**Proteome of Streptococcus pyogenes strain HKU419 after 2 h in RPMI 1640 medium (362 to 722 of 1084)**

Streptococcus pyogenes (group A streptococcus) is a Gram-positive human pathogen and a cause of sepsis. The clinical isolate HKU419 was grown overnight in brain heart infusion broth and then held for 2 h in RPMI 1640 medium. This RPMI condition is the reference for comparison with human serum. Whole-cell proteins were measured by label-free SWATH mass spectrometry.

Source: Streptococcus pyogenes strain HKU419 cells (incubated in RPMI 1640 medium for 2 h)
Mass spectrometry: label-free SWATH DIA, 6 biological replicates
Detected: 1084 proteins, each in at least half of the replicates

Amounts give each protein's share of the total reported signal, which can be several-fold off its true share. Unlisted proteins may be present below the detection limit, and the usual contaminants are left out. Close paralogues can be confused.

gene or accession,protein name,share (ppm)
murA2,UDP-N-acetylglucosamine 1-carboxyvinyltransferase 2,240
WP_002993892.1,phosphate ABC transporter ATP-binding protein,240
WP_010921874.1,carbohydrate ABC transporter substrate-binding protein,230
WP_002988149.1,CTP synthase,230
WP_010922011.1,Cof-type HAD-IIB family hydrolase,230
WP_002988233.1,formate C-acetyltransferase,230
WP_010921891.1,ABC transporter permease,230
WP_010922566.1,N-acetylglucosamine-6-phosphate deacetylase,230
WP_010922490.1,DUF1827 family protein,230
WP_010922663.1,tagatose-6-phosphate kinase,230
WP_010922367.1,GntR family transcriptional regulator,230
WP_010921899.1,MetQ/NlpA family ABC transporter substrate-binding protein,230
parC,DNA topoisomerase 4 subunit A,230
WP_002985908.1,YneF family protein,220
WP_002993768.1,MarR family transcriptional regulator,220
WP_010922180.1,orotate phosphoribosyltransferase,220
WP_002983379.1,ABC transporter ATP-binding protein,220
WP_002988178.1,tRNA (adenosine(37)-N6)-threonylcarbamoyltransferase complex transferase subunit TsaD,220
WP_002984696.1,GTP pyrophosphokinase family protein,220
WP_002985561.1,DUF948 domain-containing protein,220
M6_Spy1614,Uncharacterized protein Spy1614,220
WP_011285723.1,RIP metalloprotease RseP,220
WP_002984894.1,ribonuclease Z,220
WP_011285704.1,Xaa-Pro dipeptidyl-peptidase,210
WP_002988003.1,"bifunctional (p)ppGpp synthetase/guanosine-3',5'-bis(diphosphate) 3'-pyrophosphohydrolase",210
WP_011285642.1,B3/4 domain-containing protein,210
WP_011285384.1,ABC transporter substrate-binding protein/permease,210
prfA,Peptide chain release factor 1,210
WP_002989125.1,DegV family protein,210
WP_002984720.1,acid phosphatase AphA,210
WP_002985645.1,response regulator transcription factor,210
WP_011285728.1,alpha-glucosidase,210
WP_002986419.1,V-type ATP synthase subunit B,210
WP_002986000.1,ABC transporter ATP-binding protein,210
WP_010922279.1,polysaccharide deacetylase family protein,200
WP_002995490.1,histidine phosphatase family protein,200
WP_010922746.1,PTS trehalose transporter subunit IIBC,200
WP_010922425.1,oligoendopeptidase F,200
WP_010922791.1,tRNA 2-thiouridine(34) synthase MnmA,200
WP_002984906.1,DUF2969 domain-containing protein,200
WP_002985140.1,type I 3-dehydroquinate dehydratase,200
WP_002987812.1,tRNA dihydrouridine synthase DusB,200
WP_010921954.1,bifunctional UDP-N-acetylglucosamine diphosphorylase/glucosamine-1-phosphate N-acetyltransferase GlmU,200
WP_010922589.1,acetyl-CoA carboxylase carboxyl transferase subunit alpha,200
WP_010922698.1,50S ribosomal protein L11 methyltransferase,200
WP_010921855.1,MBL fold metallo-hydrolase,200
WP_010921852.1,tRNA guanosine(34) transglycosylase Tgt,190
WP_002991828.1,ribosome biogenesis GTPase YqeH,190
WP_002988329.1,KTSC domain-containing protein,190
WP_010921782.1,acetyltransferase,190
WP_002991064.1,TrkA family potassium uptake protein,190
WP_010922315.1,type I DNA topoisomerase,190
WP_010922605.1,pyridoxal phosphate-dependent aminotransferase,190
WP_010921910.1,endolytic transglycosylase MltG,180
WP_015055932.1,phosphoenolpyruvate carboxylase,180
WP_010921955.1,NUDIX hydrolase,180
WP_002983637.1,3-hydroxybutyrate dehydrogenase,180
accD,Acetyl-coenzyme A carboxylase carboxyl transferase subunit beta,180
folK,2-amino-4-hydroxy-6-hydroxymethyldihydropteridine pyrophosphokinase,180
WP_010922113.1,LPXTG cell wall anchor domain-containing protein,170
WP_002989018.1,hypothetical protein,170
WP_002985176.1,ABC transporter ATP-binding protein,170
WP_002983505.1,DeoR/GlpR transcriptional regulator,170
WP_010922100.1,bifunctional oligoribonuclease/PAP phosphatase NrnA,170
WP_003062050.1,30S ribosome-binding factor RbfA,170
WP_002989935.1,PTS sugar transporter subunit IIA,160
WP_010922685.1,thiol reductase thioredoxin,160
WP_010922576.1,PTS sugar transporter subunit IIA,160
WP_002987659.1,chromosomal replication initiator protein DnaA,160
WP_010922138.1,LTA synthase family protein,160
WP_002995878.1,cell division protein SepF,160
WP_010922672.1,SseB family protein,160
WP_002985956.1,LemA family protein,160
WP_002992061.1,ribulose-phosphate 3-epimerase,160
WP_010922618.1,CHAP domain-containing protein,160
WP_002989112.1,phospho-sugar mutase,160
WP_010922722.1,glycerol dehydrogenase,150
WP_010922428.1,glucosamine-6-phosphate deaminase,150
WP_010922607.1,Cof-type HAD-IIB family hydrolase,150
WP_002983521.1,tagatose-bisphosphate aldolase,150
WP_002984473.1,DUF2273 domain-containing protein,150
WP_010921957.1,5'-methylthioadenosine/adenosylhomocysteine nucleosidase,150
WP_002983376.1,HIT family protein,150
WP_011285739.1,YSIRK signal domain/LPXTG anchor domain surface protein,150
WP_010922184.1,DNA topoisomerase IV subunit B,150
WP_006269676.1,ATP-dependent DNA helicase RecG,150
WP_002987913.1,ABC transporter permease subunit,150
WP_002983810.1,YfcC family protein,150
WP_002988467.1,Fic family protein,150
WP_011285505.1,TIGR01457 family HAD-type hydrolase,140
WP_010922667.1,23S rRNA (guanosine(2251)-2'-O)-methyltransferase RlmB,140
WP_010921967.1,PhoH family protein,140
WP_011285343.1,bifunctional phosphoribosylaminoimidazolecarboxamide formyltransferase/IMP cyclohydrolase,140
WP_010922299.1,GMP reductase,140
WP_002983385.1,phosphotransferase family protein,140
WP_010922115.1,NAD-dependent DNA ligase LigA,140
WP_010922578.1,copper-translocating P-type ATPase,140
WP_010922619.1,alanine racemase,140
WP_010921770.1,acyl carrier protein,140
WP_010922793.1,"L-serine ammonia-lyase, iron-sulfur-dependent, subunit alpha",140
WP_010922496.1,UDP-N-acetylmuramoyl-L-alanine--D-glutamate ligase,130
WP_002982955.1,DUF536 domain-containing protein,130
WP_011285458.1,SDR family NAD(P)-dependent oxidoreductase,130
WP_010922669.1,cysteine--tRNA ligase,130
WP_010922633.1,endonuclease MutS2,130
WP_010922283.1,UDP-N-acetylenolpyruvoylglucosamine reductase,130
WP_002985117.1,CapA family protein,130
WP_009880641.1,ribosome silencing factor,130
WP_010922629.1,DUF1129 domain-containing protein,130
WP_002984219.1,D-alanyl-lipoteichoic acid biosynthesis protein DltD,130
WP_010922312.1,ribosome biogenesis GTPase YlqF,130
WP_002990434.1,streptolysin associated protein SagD,130
SpyM50867,Glycine cleavage system H-like protein,120
WP_010922657.1,type I restriction-modification system subunit M,120
WP_011285735.1,replication-associated recombination protein A,120
WP_010921968.1,uracil-DNA glycosylase family protein,120
WP_002993896.1,phosphate ABC transporter substrate-binding protein PstS family protein,120
WP_010922109.1,streptolysin associated protein SagC,120
WP_010922600.1,N-acetylmuramoyl-L-alanine amidase,120
WP_010922347.1,phosphopantothenoylcysteine decarboxylase,120
WP_010921936.1,exodeoxyribonuclease III,120
WP_002991935.1,RNA-binding transcriptional accessory protein,120
WP_002991156.1,16S rRNA (adenine(1518)-N(6)/adenine(1519)-N(6))-dimethyltransferase RsmA,120
WP_000290414.1,50S ribosomal protein L32,120
WP_002984194.1,excinuclease ABC subunit B,120
WP_002993124.1,NAD(+) kinase,120
WP_010922750.1,Gfo/Idh/MocA family oxidoreductase,120
WP_010922163.1,ABC-F family ATP-binding cassette domain-containing protein,120
WP_011285404.1,S8 family serine peptidase,120
WP_002988620.1,acetyl-CoA carboxylase biotin carboxyl carrier protein,120
WP_049525034.1,23S rRNA (uracil(1939)-C(5))-methyltransferase RlmD,120
WP_010922329.1,citrate (pro-3S)-lyase subunit beta,120
WP_010922134.1,"alpha-L-Rha alpha-1,3-L-rhamnosyltransferase",120
WP_002982458.1,ABC transporter ATP-binding protein,110
WP_010922686.1,pullulanase,110
WP_011285722.1,PolC-type DNA polymerase III,110
WP_002984677.1,xanthine phosphoribosyltransferase,110
WP_010921884.1,SEC10/PgrA surface exclusion domain-containing protein,110
WP_010922255.1,peptide-methionine (R)-S-oxide reductase MsrB,110
WP_010922754.1,competence/damage-inducible protein A,110
WP_010922598.1,enoyl-CoA hydratase,110
WP_011285585.1,hypothetical protein,110
WP_010921911.1,membrane protein insertase YidC,110
WP_010922542.1,guanylate kinase,110
WP_002990844.1,DUF2829 domain-containing protein,110
WP_010921914.1,glutamate racemase,110
WP_010922549.1,class I SAM-dependent RNA methyltransferase,110
WP_002985678.1,glycosyltransferase family 4 protein,110
WP_002989648.1,DNA helicase PcrA,100
WP_010922788.1,DHH family phosphoesterase,100
WP_002990246.1,LysR family transcriptional regulator,100
WP_011017789.1,[citrate (pro-3S)-lyase] ligase,100
WP_011285463.1,SIS domain-containing protein,100
WP_011285490.1,dihydroorotase,100
WP_010922164.1,"multifunctional 2',3'-cyclic-nucleotide 2'-phosphodiesterase/5'-nucleotidase/3'-nucleotidase",100
WP_002988881.1,ABC transporter ATP-binding protein,98
WP_002984636.1,hypothetical protein,97
WP_010922035.1,LacI family transcriptional regulator,96
WP_010922032.1,aminoacyltransferase,96
WP_010922304.1,serine hydroxymethyltransferase,96
WP_010922653.1,TIGR01440 family protein,95
WP_002982738.1,DeoR/GlpR transcriptional regulator,95
WP_002983907.1,arginine repressor,95
WP_011285766.1,replicative DNA helicase,95
WP_002986446.1,RidA family protein,94
WP_010922191.1,,94
WP_010921865.1,ABC transporter ATP-binding protein,93
WP_002984449.1,signal peptidase I,93
WP_010922729.1,hypothetical protein,92
WP_010922536.1,response regulator transcription factor,92
WP_003050138.1,F0F1 ATP synthase subunit epsilon,92
WP_010921806.1,glutamyl aminopeptidase,91
WP_002989242.1,redoxin NrdH,91
WP_010922153.1,ribosome maturation factor RimM,91
WP_002985087.1,carbamoyl-phosphate synthase small subunit,90
WP_010922727.1,penicillin-binding protein,90
WP_002984457.1,amino acid ABC transporter ATP-binding protein,88
WP_010921982.1,NAD(P)H-dependent oxidoreductase,88
WP_011285414.1,DNA translocase FtsK,88
WP_010922112.1,ABC transporter permease,88
WP_010922792.1,"L-serine ammonia-lyase, iron-sulfur-dependent, subunit beta",88
WP_002984857.1,YbbR-like domain-containing protein,88
WP_011285478.1,sulfatase-like hydrolase/transferase,88
WP_011285499.1,ABC transporter ATP-binding protein,87
WP_010922570.1,Cof-type HAD-IIB family hydrolase,87
WP_002995654.1,extracellular solute-binding protein,87
WP_002992349.1,exodeoxyribonuclease VII large subunit,87
WP_010922176.1,ribose-5-phosphate isomerase RpiA,86
WP_010922268.1,tRNA uridine-5-carboxymethylaminomethyl(34) synthesis GTPase MnmE,84
WP_002986618.1,preprotein translocase subunit SecY,84
WP_002991405.1,hypothetical protein,84
WP_011284879.1,hypothetical protein,84
WP_010921795.1,penicillin-binding protein,83
WP_011285462.1,zinc ABC transporter substrate-binding protein AdcA,83
WP_010921980.1,ribonuclease R,83
WP_002982439.1,DUF4298 domain-containing protein,83
WP_010922655.1,type I restriction endonuclease subunit R,82
WP_002986347.1,L-ascorbate 6-phosphate lactonase,81
potA,Spermidine/putrescine import ATP-binding protein PotA,80
WP_010922330.1,citrate lyase subunit alpha,80
WP_000868345.1,50S ribosomal protein L36,80
ung,Uracil-DNA glycosylase,80
WP_002981924.1,aminoacyl-tRNA hydrolase,79
WP_002990557.1,aminoacyl-tRNA deacylase,79
WP_002995894.1,rhodanese-like domain-containing protein,79
WP_010922417.1,polysaccharide deacetylase family protein,78
WP_002983552.1,hypothetical protein,78
WP_010921790.1,MarR family transcriptional regulator,78
aroB,3-dehydroquinate synthase,78
WP_010922376.1,DNA polymerase III subunit alpha,77
WP_002995609.1,cell wall metabolism sensor histidine kinase VicK,77
WP_002983819.1,16S rRNA (guanine(966)-N(2))-methyltransferase RsmD,77
WP_010921952.1,Gfo/Idh/MocA family oxidoreductase,77
WP_010922237.1,ABC-F family ATP-binding cassette domain-containing protein,77
WP_010922640.1,aquaporin family protein,77
WP_010922161.1,DegV family protein,77
WP_010921866.1,DNA repair protein RadA,76
WP_002985900.1,CBS domain-containing protein,76
WP_010922696.1,PTS glucose transporter subunit IIABC,76
WP_002984060.1,uridine kinase,75
WP_002987884.1,NAD glycohydrolase inhibitor,75
WP_002988898.1,penicillin-binding protein,74
WP_014407695.1,UDP-N-acetylglucosamine--N-acetylmuramyl-(pentapeptide) pyrophosphoryl-undecaprenol N-acetylglucosamine transferase,74
WP_010922730.1,C69 family dipeptidase,74
WP_002984216.1,D-alanine--poly(phosphoribitol) ligase subunit DltC,74
WP_002990568.1,U32 family peptidase,74
WP_010922485.1,DNA repair protein RecN,73
WP_002989103.1,NUDIX hydrolase,73
WP_010922584.1,LytR family transcriptional regulator,73
WP_011285632.1,DUF4177 domain-containing protein,72
WP_002982348.1,preprotein translocase subunit SecE,70
WP_010922346.1,phosphopantothenate--cysteine ligase,70
WP_010922683.1,isoprenyl transferase,70
WP_010921928.1,UDP-N-acetylmuramoyl-L-alanyl-D-glutamate--L-lysine ligase,70
WP_010922694.1,class Ib ribonucleoside-diphosphate reductase assembly flavoprotein NrdI,70
fabH,Beta-ketoacyl-[acyl-carrier-protein] synthase III,70
WP_011285358.1,signal peptidase I,69
WP_002985431.1,YvcK family protein,69
WP_011285548.1,class I SAM-dependent methyltransferase,68
WP_002993251.1,hypothetical protein,67
WP_011285412.1,metal-dependent transcriptional regulator,66
WP_010921826.1,hypothetical protein,66
WP_010922372.1,amino acid ABC transporter substrate-binding protein,66
WP_010921883.1,DNA recombination protein RmuC,66
WP_010922625.1,glycoside hydrolase family 32 protein,66
WP_010922437.1,1-acyl-sn-glycerol-3-phosphate acyltransferase,64
WP_010922799.1,UTP--glucose-1-phosphate uridylyltransferase HasC,64
WP_010922334.1,hypothetical protein,64
WP_002989678.1,tRNA pseudouridine(55) synthase TruB,64
WP_010921808.1,Hsp33 family molecular chaperone HslO,64
WP_010921777.1,phosphoribosylamine--glycine ligase,64
WP_010921871.1,membrane protein insertase YidC,63
WP_002990215.1,DeoR/GlpR transcriptional regulator,63
WP_010921908.1,hypothetical protein,63
WP_002984078.1,bifunctional biotin--[acetyl-CoA-carboxylase] synthetase/biotin operon repressor,62
WP_010921805.1,pyrroline-5-carboxylate reductase,62
WP_002990104.1,tRNA (adenine-N(1))-methyltransferase,61
WP_010922757.1,DNA mismatch repair endonuclease MutL,61
WP_002992186.1,Holliday junction branch migration protein RuvA,61
WP_010921896.1,nicotinate-nucleotide adenylyltransferase,61
WP_002982760.1,PTS lactose/cellobiose transporter subunit IIA,61
WP_002988904.1,amino acid ABC transporter permease,60
WP_010921943.1,class 1b ribonucleoside-diphosphate reductase subunit alpha,60
WP_002987907.1,3-keto-L-gulonate-6-phosphate decarboxylase UlaD,59
WP_009880864.1,phosphatidylglycerophosphatase A,58
WP_002983147.1,magnesium transporter CorA family protein,58
WP_010922557.1,glutamate-5-semialdehyde dehydrogenase,58
WP_010922355.1,response regulator transcription factor,57
WP_010922500.1,aspartate--ammonia ligase,57
WP_002989577.1,alpha/beta hydrolase,57
WP_010921880.1,TatD family deoxyribonuclease,57
WP_011285708.1,tRNA (adenosine(37)-N6)-threonylcarbamoyltransferase complex dimerization subunit type 1 TsaB,57
WP_002982895.1,MerR family transcriptional regulator,57
WP_002982066.1,energy-coupling factor transporter ATPase,56
WP_002984887.1,Nif3-like dinuclear metal center hexameric protein,56
WP_002993552.1,FtsX-like permease family protein,56
WP_010921809.1,hypothetical protein,55
WP_049524746.1,5-(carboxyamino)imidazole ribonucleotide mutase,55
WP_010922487.1,deoxyribodipyrimidine photo-lyase,55
WP_002983821.1,pantetheine-phosphate adenylyltransferase,55
WP_010922407.1,3-phosphoshikimate 1-carboxyvinyltransferase,55
WP_011285356.1,DUF4479 domain-containing protein,54
nanE,Putative N-acetylmannosamine-6-phosphate 2-epimerase,54
WP_136304078.1,ABC transporter ATP-binding protein,53
WP_002983930.1,transcription repressor NadR,53
WP_002985989.1,HD domain-containing protein,53
WP_010922033.1,N-acetyltransferase,53
WP_002985509.1,HD domain-containing protein,53
WP_002987671.1,RNA-binding S4 domain-containing protein,53
WP_002986037.1,amino acid ABC transporter ATP-binding protein,52
WP_011285365.1,cholesterol-dependent cytolysin streptolysin O,52
WP_010921764.1,transcription-repair coupling factor,52
WP_002984945.1,YihA family ribosome biogenesis GTP-binding protein,52
WP_010922130.1,DUF1972 domain-containing protein,51
WP_002983037.1,Crp/Fnr family transcriptional regulator,51
WP_010922568.1,DegV domain-containing protein,51
WP_002982615.1,MarR family transcriptional regulator,51
WP_010922691.1,D-tyrosyl-tRNA(Tyr) deacylase,51
WP_011285676.1,helix-turn-helix transcriptional regulator,50
WP_002984923.1,hypothetical protein,49
WP_011285745.1,CHAP domain-containing protein,49
WP_002992582.1,4-alpha-glucanotransferase,49
WP_010922805.1,ParB/RepB/Spo0J family partition protein,49
WP_002989056.1,arginine regulator,49
WP_002994282.1,hypothetical protein,49
WP_002988288.1,helix-turn-helix transcriptional regulator,48
WP_002982334.1,hypothetical protein,48
WP_010922028.1,glutathione peroxidase,48
WP_010922297.1,ABC transporter ATP-binding protein,48
WP_010922231.1,hypothetical protein,48
WP_010921934.1,copper homeostasis protein CutC,48
WP_011285749.1,fructose-6-phosphate aldolase,48
WP_002992583.1,LacI family transcriptional regulator,47
WP_002983586.1,16S rRNA (cytosine(1402)-N(4))-methyltransferase RsmH,47
WP_010922242.1,glutamine amidotransferase,47
WP_010921991.1,chromosome segregation protein SMC,47
WP_011285481.1,tRNA 4-thiouridine(8) synthase ThiI,47
WP_004218947.1,aspartate carbamoyltransferase,46
WP_002982171.1,arginine repressor,46
WP_010921888.1,cysteine desulfurase,46
WP_010922486.1,bifunctional methylenetetrahydrofolate dehydrogenase/methenyltetrahydrofolate cyclohydrolase,46
WP_010922796.1,insulinase family protein,46
WP_002988561.1,Asp-tRNA(Asn)/Glu-tRNA(Gln) amidotransferase subunit GatC,45
WP_011285698.1,transcription antitermination factor NusB,45
WP_010921819.1,acetyl-CoA C-acetyltransferase,45
WP_002988920.1,amino acid permease,45
WP_002991016.1,primosomal protein DnaI,45
WP_010921912.1,acylphosphatase,45
hrcA,Heat-inducible transcription repressor HrcA,44
WP_011054589.1,hypothetical protein,44
WP_002983550.1,DUF896 family protein,44
WP_010921965.1,LysM peptidoglycan-binding domain-containing protein,44
WP_010922499.1,PDZ domain-containing protein,44
WP_002989679.1,bifunctional riboflavin kinase/FAD synthetase,44
WP_002985011.1,DUF1149 family protein,44
WP_049524935.1,type II CRISPR RNA-guided endonuclease Cas9,44
WP_010922429.1,tRNA preQ1(34) S-adenosylmethionine ribosyltransferase-isomerase QueA,43
WP_011285669.1,PTS glucose transporter subunit IIC,43
WP_011285629.1,TIGR02391 family protein,43
WP_011285487.1,dihydrofolate reductase,43
WP_010922627.1,aminopeptidase P family protein,43
WP_010921927.1,iron-hydroxamate ABC transporter substrate-binding protein,43
WP_010922752.1,Holliday junction resolvase RuvX,43
WP_002989774.1,DUF1836 domain-containing protein,43
WP_002984738.1,ABC transporter substrate-binding protein,43
WP_010922243.1,Mur ligase family protein,42
WP_002988938.1,S-ribosylhomocysteine lyase,42
WP_010921877.1,N-acetylneuraminate lyase,42
WP_010922601.1,D-alanyl-D-alanine carboxypeptidase family protein,42
WP_010922111.1,ABC transporter permease,42
WP_010922311.1,diacylglycerol kinase family lipid kinase,42
WP_002988670.1,hypothetical protein,41
WP_002986029.1,adaptor protein MecA,41
WP_009880440.1,cardiolipin synthase,41
WP_002991237.1,response regulator transcription factor,41
WP_010921881.1,ribosome small subunit-dependent GTPase A,41
WP_010922230.1,8-oxo-dGTP diphosphatase,41
WP_002988681.1,hypothetical protein,41
WP_010922280.1,bifunctional folylpolyglutamate synthase/dihydrofolate synthase,40
WP_010922541.1,primosomal protein N',40
WP_002985072.1,KH domain-containing protein,40